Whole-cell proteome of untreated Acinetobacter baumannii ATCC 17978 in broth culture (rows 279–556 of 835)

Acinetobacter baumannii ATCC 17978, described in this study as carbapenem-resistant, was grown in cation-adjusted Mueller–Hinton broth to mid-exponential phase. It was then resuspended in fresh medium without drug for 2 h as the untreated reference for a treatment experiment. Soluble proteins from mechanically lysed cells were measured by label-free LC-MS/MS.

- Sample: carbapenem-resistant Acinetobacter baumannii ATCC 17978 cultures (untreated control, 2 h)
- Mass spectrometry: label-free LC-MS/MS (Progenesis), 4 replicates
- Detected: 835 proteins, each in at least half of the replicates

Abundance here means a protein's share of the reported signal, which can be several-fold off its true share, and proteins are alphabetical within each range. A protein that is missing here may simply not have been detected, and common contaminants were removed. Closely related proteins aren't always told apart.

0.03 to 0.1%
id	name
ABYAL0027	FKBP-type peptidyl-prolyl cis-trans isomerase (rotamase)
ABYAL0045	putative oxoacyl-(acyl carrier protein) reductase
ABYAL0061	FKBP-type 22KD peptidyl-prolyl cis-trans isomerase (rotamase)
ABYAL0062	FKBP-type peptidyl-prolyl cis-trans isomerase (rotamase)
ABYAL0065	polysaccharide export protein
ABYAL0069	Pleiotropic regulatory protein
ABYAL0091	methylisocitrate lyase
ABYAL0159	fragment of arginyl-tRNA synthetase (part 2)
ABYAL0163	conserved hypothetical protein
ABYAL0173	membrane-bound ATP synthase, F0 sector, subunit c
ABYAL0245	regulatory protein, P-II 2, for nitrogen assimilation by glutamine synthetase, regulates GlnL (NRII) and GlnE (ATase)
ABYAL0276	DnaK suppressor protein
ABYAL0300	conserved hypothetical protein
ABYAL0302	anthranilate synthase component I
ABYAL0305	transcription antitermination protein
ABYAL0377	S-adenosylmethionine : 2-DMK methyltransferase and 2-octaprenyl-6-methoxy-1,4-benzoquinone methylase
ABYAL0380	conserved hypothetical protein
ABYAL0405	
ABYAL0447	3-isopropylmalate dehydrogenase
ABYAL0481	formyltetrahydrofolate deformylase
ABYAL0486	peptide methionine sulfoxide reductase (Protein- methionine-S-oxide reductase) (Peptide Met(O) reductase)
ABYAL0510	ATP-dependent Clp protease proteolytic subunit (Endopeptidase Clp) (Caseinolytic protease) (Protease Ti) (Heat shock protein F21.5)
ABYAL0538	histidyl-tRNA synthetase
ABYAL0539	conserved hypothetical protein
ABYAL0541	putative GTP-binding protein EngA
ABYAL0632	protein chain initiation factor IF-3
ABYAL0644	integration host factor (IHF), alpha subunit, DNA-binding protein, DNA replication
ABYAL0845	bifunctional protein
ABYAL0895	NADH dehydrogenase I chain I, 2Fe-2S ferredoxin-related
ABYAL0919	methionyl-tRNA synthetase
ABYAL0999	fragment of putative glutamine-dependent NAD(+) synthetase (NAD(+) synthase [glutamine-hydrolyzing]) (NadE) (part 1)
ABYAL1035	negative regulator of ferric iron uptake
ABYAL1046	delta-aminolevulinic acid dehydratase (Porphobilinogen synthase)
ABYAL1143	polyphosphate kinase
ABYAL1147	rubredoxin-NAD(+) reductase
ABYAL1152	conserved hypothetical protein
ABYAL1154	sulfate adenylyltransferase subunit 2 (Sulfate adenylate transferase) (SAT) (ATP-sulfurylase small subunit)
ABYAL1165	fragment of putative lipoprotein (part 1)
ABYAL1185	conserved hypothetical protein
ABYAL1196	conserved hypothetical protein
ABYAL1409	putative glutathionine S-transferase
ABYAL1411	fragment of alkyl hydroperoxide reductase subunit, FAD/NAD(P)-binding, detoxification of hydroperoxides (partial)
ABYAL1500	putative allophanate hydrolase subunit 1 and 2
ABYAL1534	conserved hypothetical protein
ABYAL1562	conserved hypothetical protein
ABYAL1620	conserved hypothetical protein
ABYAL1623	conserved hypothetical protein
ABYAL1746	putative GTP-binding protein
ABYAL1762	conserved hypothetical protein
ABYAL1796	fragment of transketolase (part 1)
ABYAL1797	fragment of transketolase (part 2)
ABYAL1848	putative enoyl-CoA hydratase/isomerase
ABYAL1942	conserved hypothetical protein
ABYAL1956	fragment of peptidyl-prolyl cis-trans isomerase precursor (PPIase) (Rotamase) (part 1)
ABYAL2057	aspartate ammonia-lyase (aspartase)
ABYAL2276	ATP-binding protease component
ABYAL2279	N-acetyl-gamma-glutamyl-phosphate reductase
ABYAL2283	Threonine dehydratase biosynthetic (Threonine deaminase)
ABYAL2297	conserved hypothetical protein
ABYAL2304	acetylornithine aminotransferase
ABYAL2338	conserved hypothetical protein
ABYAL2339	UDP-acetylglucosamine acyltransferase
ABYAL2349	uridylate kinase
ABYAL2542	glutaminyl-tRNA synthetase
ABYAL2568	fragment of aconitate hydratase 2 (part 1)
ABYAL2611	cytochrome o ubiquinol oxidase subunit II
ABYAL2634	fragment of bifunctional protein
ABYAL2735	putative bifunctional protein
ABYAL2736	bifuctional protein
ABYAL2757	putative protease
ABYAL2803	5,10-methylenetetrahydrofolate reductase
ABYAL2913	D-ala-D-ala-carboxypeptidase
ABYAL2944	glutamate-1-semialdehyde aminotransferase
ABYAL2961	conserved hypothetical protein
ABYAL3031	conserved hypothetical protein
ABYAL3097	tolerance to colicins E2, E, A, and K, required for OM integrity
ABYAL3098	peptidoglycan-associated lipoprotein precursor
ABYAL3150	putative nitroreductase
ABYAL3207	putative universal stress protein A (UspA)
ABYAL3222	sigma D (sigma 70) factor of RNA polymerase , major sigma factor during exponential growth
ABYAL3239	tryptophanyl-tRNA synthetase
ABYAL3249	50S ribosomal protein L27
ABYAL3284	conserved hypothetical protein
ABYAL3350	putative FMN oxidoreductase
ABYAL3375	putative transcriptional regulator (AraC family) (AdiY)
ABYAL3395	tryptophan synthase alpha chain
ABYAL3507	conserved hypothetical protein
ABYAL3524	phosphoribosylaminoimidazole carboxylase ATPase subunit
ABYAL3619	50S ribosomal protein L17
ABYAL3627	50S ribosomal protein L30
ABYAL3632	30S ribosomal protein S14
ABYAL3641	30S ribosomal protein S19
ABYAL3650	putative flavohemoprotein (Hemoglobin-like protein) (Flavohemoglobin)
ABYAL3703	fragment of succinylornithine transaminase (also has acetylornitine transaminase activity, PLP-dependent) (carbon starvation protein C) (part 2)
ABYAL3715	superoxide dismutase precursor (Cu-Zn)
ABYAL3806	putative acetyl-CoA hydrolase/transferase
ABYAL3864	4-aminobutyrate aminotransferase, PLP-dependent
ABYAL3923	D-alanine-D-alanine ligase B
ABYAL3988	6,7-dimethyl-8-ribityllumazine synthase (Lumazine synthase)(riboflavin synthase beta chain)
ABYAL3992	fragment of bifunctional protein
ABYAL4020	4-hydroxyphenylpyruvate dioxygenase (4HPPD)(HPPDase)

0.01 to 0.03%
id	name
ABYAL0001	DNA replication initiator protein, transcriptional regulator of replication and housekeeping genes
ABYAL0009	putative RND type efflux pump involved in aminoglycoside resistance (AdeT)
ABYAL0026	conserved hypothetical protein
ABYAL0068	WbbJ protein
ABYAL0073	hypothetical protein
ABYAL0082	glucose-6-phosphate isomerase
ABYAL0084	putative bifunctional protein
ABYAL0092	hypothetical protein
ABYAL0119	alanine racemase 2, PLP-binding, catabolic
ABYAL0155	conserved hypothetical protein
ABYAL0180	conserved hypothetical protein
ABYAL0190	conserved hypothetical protein
ABYAL0191	peptide deformylase 1 (N-formylmethionylaminoacyl-tRNA deformylase, binds Zn(II))
ABYAL0238	hypothetical protein
ABYAL0250	riboflavin synthase alpha chain
ABYAL0252	conserved hypothetical protein
ABYAL0285	conserved hypothetical protein
ABYAL0290	porphobilinogen deaminase (PBG) (Hydroxymethylbilane synthase) (HMBS) (Pre-uroporphyrinogen synthase)
ABYAL0323	conserved hypothetical protein
ABYAL0332	fragment of fatty oxidation complex alpha subunit
ABYAL0358	triosephosphate isomerase
ABYAL0360	conserved hypothetical protein
ABYAL0394	heat shock protein HSP33
ABYAL0417	putative type III effector HopPmaJ
ABYAL0436	HTH-type transcriptional regulator
ABYAL0452	putative transcriptional regulator (AraC family)
ABYAL0478	50S ribosomal protein L28
ABYAL0488	dihydrofolate reductase
ABYAL0489	thymidylate synthase (TS) (TSase)
ABYAL0506	2-isopropylmalate synthase (Alpha-isopropylmalate synthase) (Alpha-IPM synthetase)
ABYAL0517	acetate kinase (propionate kinase)
ABYAL0522	fragment of putative NADP-dependent glyceraldehyde-3-phosphate dehydrogenase (part 1)
ABYAL0536	conserved hypothetical protein
ABYAL0537	1-hydroxy-2-methyl-2-(E)-butenyl 4-diphosphate synthase
ABYAL0582	acetolactate synthase isozyme III, small subunit
ABYAL0592	peptide chain release factor 3
ABYAL0625	hypothetical protein
ABYAL0626	pantoate--beta-alanine ligase (Pantothenate synthetase) (Pantoate activating enzyme)
ABYAL0637	50S ribosomal protein L20, also posttranslational autoregulator
ABYAL0649	exopolyphosphatase (ExopolyPase) (Metaphosphatase)
ABYAL0652	pyrroline-5-carboxylate reductase
ABYAL0814	putative toluene tolerance protein Ttg2F
ABYAL0815	UDP-N-acetylglucosamine 1-carboxyvinyltransferase (Enoylpyruvate transferase) (UDP-N-acetylglucosamine enolpyruvyl transferase) (EPT)
ABYAL0816	ATP-phosphoribosyltransferase
ABYAL0836	D-ribulose-5-phosphate 3-epimerase
ABYAL0868	conserved hypothetical protein
ABYAL0902	uracil phosphoribosyltransferase
ABYAL0920	conserved hypothetical protein
ABYAL0958	conserved hypothetical protein
ABYAL0998	fragment of putative glutamine-dependent NAD(+) synthetase (NAD(+) synthase [glutamine-hydrolyzing]) (NadE) (part 2)
ABYAL1015	thioredoxin reductase 1
ABYAL1019	cell division topological specificity factor (reverses minC inhibition of FtsZ ring)
ABYAL1021	cell division inhibitor, inhibits ftsZ ring formation
ABYAL1028	acetylglutamate kinase
ABYAL1034	outer membrane lipoprotein
ABYAL1067	malate dehydrogenase, FAD/NAD(P)-binding domain
ABYAL1071	NAD+-dependent betaine aldehyde dehydrogenase
ABYAL1130	putative membrane-bound protein in GNT I transport system (GntY)
ABYAL1164	fragment of putative lipoprotein (part 2)
ABYAL1210	conserved hypothetical protein
ABYAL1248	putative lipoprotein
ABYAL1389	cyclic AMP receptor protein
ABYAL1400	aspartate carbamoyltransferase, catalytic subunit
ABYAL1419	putative 3-oxoacyl-[acyl-carrier-protein] synthase III
ABYAL1428	putative Copper chaperone
ABYAL1459	cysteinyl-tRNA synthetase
ABYAL1463	putative lipopolysaccharide transport protein A (ABC superfamily, peri_bind) (LptA)
ABYAL1667	fragment of conserved hypothetical protein (partial)
ABYAL1719	fragment of alkyl hydroperoxide reductase subunit, FAD/NAD(P)-binding, detoxification of hydroperoxides (partial)
ABYAL1731	peptide methionine sulfoxide reductase
ABYAL1732	glutathione peroxidase
ABYAL1736	putative aminotransferase
ABYAL1755	putative glutathione S-transferase
ABYAL1756	glutamate/aspartate transport protein (ABC superfamily, peri_bind)
ABYAL1837	3-deoxy-manno-octulosonate cytidylyltransferase
ABYAL1853	integration host factor (IHF),beta subunit, site specific recombination
ABYAL1926	putative metallopeptidase
ABYAL1946	heat shock protein (Hsp)
ABYAL1949	iron-binding protein believed to be involved in Fe-S protein formation or repair
ABYAL1950	fragment of cysteine desulfurase used in synthesis of Fe-S cluster (tRNA 4-thiouridine sulfurtransferase ) (part 2)
ABYAL1957	fragment of peptidyl-prolyl cis-trans isomerase precursor (PPIase) (Rotamase) (part 2)
ABYAL1995	conserved hypothetical protein
ABYAL2009	o-acylhomoserine sulfhydrylase
ABYAL2011	conserved hypothetical protein
ABYAL2014	conserved hypothetical protein
ABYAL2065	acetoacetyl-CoA transferase, alpha subunit
ABYAL2090	fragment of putative membrane fusion protein (AdeA-like) (part 2)
ABYAL2091	fragment of putative membrane fusion protein (AdeA-like) (part 1)
ABYAL2243	conserved hypothetical protein
ABYAL2278	conserved hypothetical protein
ABYAL2282	ribose 5-phosphate isomerase
ABYAL2298	cell division protein
ABYAL2303	conserved hypothetical protein
ABYAL2350	conserved hypothetical protein
ABYAL2352	response regulator in two-component regulatory system with GlnL, nitrogen regulation (EBP family)
ABYAL2354	ornithine carbamoyltransferase
ABYAL2362	fumarase C (fumarate hydratase Class II)
ABYAL2488	putative acyl-CoA thiolase
ABYAL2536	aldehyde dehydrogenase
ABYAL2546	oxygen-insensitive NADPH nitroreductase
ABYAL2566	fragment of aconitate hydratase 2 (part 3)
ABYAL2567	fragment of aconitate hydratase 2 (part 2)
ABYAL2592	putative oxidoreductase, short-chain dehydrogenase/reductase family
ABYAL2596	peptide chain release factor 1
ABYAL2608	conserved hypothetical protein
ABYAL2617	30S ribosomal protein S18
ABYAL2637	fragment of putative lipoprotein, attached to the cytoplasmic membrane (part 1)
ABYAL2638	fragment of putative lipoprotein, attached to the cytoplasmic membrane (part 2)
ABYAL2639	D- and L-methionine transport protein (ABC superfamily, atp_bind) (metN-like)
ABYAL2703	2-keto-D-gluconate reductase (2-ketoaldonate reductase)
ABYAL2708	dihydroorotate oxydase
ABYAL2712	glycerol-3-phosphate dehydrogenase, biosynthetic
ABYAL2796	lipoate synthase
ABYAL2912	conserved hypothetical protein
ABYAL2980	gamma-glutamyl kinase
ABYAL3002	GTP-binding protein,16S rRNA-binding,ribosome-associated GTPase
ABYAL3006	GTP-binding protein
ABYAL3093	putative Acyl-CoA thioester hydrolase
ABYAL3101	putative tRNA/rRNA methyltransferase
ABYAL3141	conserved hypothetical protein
ABYAL3170	conserved hypothetical protein
ABYAL3187	conserved hypothetical protein
ABYAL3200	conserved hypothetical protein
ABYAL3226	conserved hypothetical protein
ABYAL3234	2-oxoglutarate decarboxylase, component of the 2-oxoglutarate dehydrogenase complex (E1)
ABYAL3247	conserved hypothetical protein
ABYAL3248	outer-membrane lipoproteins carrier protein
ABYAL3252	octaprenyl-diphosphate synthase (Octaprenyl pyrophosphate synthetase) (OPP synthetase)
ABYAL3281	conserved hypothetical protein
ABYAL3287	Chaperone protein hchA (Hsp31)
ABYAL3288	putative oxydoreductase protein, zinc-containing (quinone oxidoreductase, NADPH dependent)
ABYAL3297	putative 5'-adenylylsulfate reductase (APS reductase) (cysH-like)
ABYAL3306	aspartyl/glutamyl-tRNA(Asn/Gln) amidotransferase subunit C
ABYAL3336	twitching motility protein
ABYAL3346	conserved hypothetical protein
ABYAL3347	putative thiol:disulphide interchange protein (DsbC-like)
ABYAL3356	mechanosensitive channel
ABYAL3368	conserved hypothetical protein
ABYAL3369	sulfite reductase
ABYAL3385	conserved hypothetical protein
ABYAL3387	putative antioxidant protein
ABYAL3408	transcriptional regulator protein (OmpR family),response regulator in two-component regulatory system with BaeS, regulates RNA synthesis
ABYAL3447	putative SecYEG protein translocase auxillary subunit (YajC)
ABYAL3462	fragment of conserved hypothetical protein (part 2)
ABYAL3523	putative membrane-bound lytic murein transglycosylase
ABYAL3525	phosphoribosylaminoimidazole carboxylase, mutase subunit
ABYAL3539	hypoxanthine phosphoribosyltransferase
ABYAL3567	stringent starvation protein B
ABYAL3586	conserved hypothetical protein
ABYAL3592	phosphate starvation-inducible protein (PhoH-like)
ABYAL3597	xanthine phosphoribosyltransferase
ABYAL3668	toluene tolerance efflux transporter (ABC superfamily, peri-bind)
ABYAL3673	inositol-1-monophosphatase (IMPase) (Inositol-1- phosphatase) (I-1-Pase)
ABYAL3680	putative acyl-CoA dehydrogenase
ABYAL3689	hypothetical protein
ABYAL3707	conserved hypothetical protein
ABYAL3747	putative bifunctional protein (SpoT)
ABYAL3750	bacterioferritin
ABYAL3760	3-dehydroquinate synthase
ABYAL3762	putative outer membrane protein (ComQ)
ABYAL3794	homocysteine synthase
ABYAL3861	putative hydrolase, isochorismatase family
ABYAL3863	NADP+ -dependent succinate semialdehyde dehydrogenase
ABYAL3900	peptide chain release factor 2
ABYAL3915	pyruvate decarboxylase, E1 component of the pyruvate dehydrogenase complex.
ABYAL3924	UDP-N-acetylmuramate--alanine ligase
ABYAL3926	glutathione synthetase
ABYAL3930	orotate phosphoribosyltransferase
ABYAL3938	conserved hypothetical protein
ABYAL3983	conserved hypothetical protein
ABYAL3987	bifunctional protein
ABYAL3989	transcription termination, L factor (N utilization substance protein B)
ABYAL3993	fragment of bifunctional protein
ABYAL4016	fumarylacetoacetase (Fumarylacetoacetate hydrolase)
ABYAL4046	aldehyde reductase
ABYAL4049	dihydrodipicolinate reductase
ABYAL4070	conserved hypothetical protein